Title: Nitrate/nitrite antiporter NarK (narK) in Escherichia coli [P10903]

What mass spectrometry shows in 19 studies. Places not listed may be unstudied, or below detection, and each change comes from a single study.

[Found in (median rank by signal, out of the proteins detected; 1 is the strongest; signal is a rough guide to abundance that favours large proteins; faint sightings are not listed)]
cultured cells (Escherichia coli with Eggerthella lenta)	#620 of 1300 (1 study)
cultured cells	#780 of 1900 (14 studies, middle half 600 to 1200)
cultured cells (Escherichia coli with Escherichia phage hildybeyeler)	#1400 of 2400 (1 study)

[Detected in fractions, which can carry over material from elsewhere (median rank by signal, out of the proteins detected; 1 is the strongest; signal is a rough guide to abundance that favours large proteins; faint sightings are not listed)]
cultured cells, insoluble fraction	#420 of 1900 (1 study)

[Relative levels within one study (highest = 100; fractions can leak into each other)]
fractions of cultured cells: membrane vesicles, gradient fraction 4 100, membrane vesicles, gradient fraction 3 77, membrane vesicles, gradient fraction 2 76, membrane vesicles, gradient fraction 5 73, down to membrane vesicles, gradient fraction 8 26
fractions of cultured cells: Tris/Triton X-100-soluble fraction 100, Tris/SDS-soluble fraction 46

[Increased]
fur deletion vs wild type, anaerobic growth [uropathogenic Escherichia coli CFT073 cells grown in MOPS glucose minimal medium]: 6.5× (n=3)

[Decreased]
L31 deletion vs wild type [Escherichia coli K-12 MG1655 cells]: 14× (n=3)
dnaKJ deletion vs wild type [Escherichia coli MG1655 cells grown in LB]: 2.1× (n=2)
CP4-57 prophage deletion vs wild type, both with pMW118 vector [Escherichia coli BW25113 cultures carrying the pMW118 vector]: 9.8× (n=3)
ssrA deletion vs wild type, both with pMW118 vector [Escherichia coli BW25113 cultures carrying the pMW118 vector]: 4.3× (n=3)
CP4-57 prophage deletion vs wild type, mid-log in LB [Escherichia coli MG1655 cultures]: quantified only in wild type (n=3)
ssrA deletion vs wild type, mid-log in LB [Escherichia coli MG1655 cultures]: 1.9× (n=3)
combined ettA, uup, yheS and ybiT deletion vs wild type [Escherichia coli BW25113 total proteome]: 2.3× (n=2)
aerobic vs anaerobic growth, wild type [Escherichia coli K-12 MG1655 cells grown in MOPS glucose minimal medium]: 25× (n=3)
90 min outgrowth vs stationary phase (0 min) [Escherichia coli K-12 cells growing in LB]: 13× (n=2)
lon E240K suppressor vs rnpA49 parent, both at 30 C [Escherichia coli K-12 MG1655 cultures]: 2.5× (n=2)
lon E240K suppressor vs rnpA49 parent, both at 40 C [Escherichia coli K-12 MG1655 cultures]: 3.2× (n=2)
5x rnpA49 amplification vs rnpA49 parent, both at 30 C [Escherichia coli K-12 MG1655 cultures]: 1.6× (n=2)
5x rnpA49 amplification vs rnpA49 parent, both at 40 C [Escherichia coli K-12 MG1655 cultures]: 2.6× (n=2)

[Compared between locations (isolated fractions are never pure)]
Tris/Triton X-100-soluble fraction vs Tris-soluble fraction [Escherichia coli K-12 MG1655 cells grown in LB to early stationary phase]: quantified only in Triton-soluble (n=3)
Tris/SDS-soluble fraction vs Tris-soluble fraction [Escherichia coli K-12 MG1655 cells grown in LB to early stationary phase]: quantified only in SDS-soluble (n=3)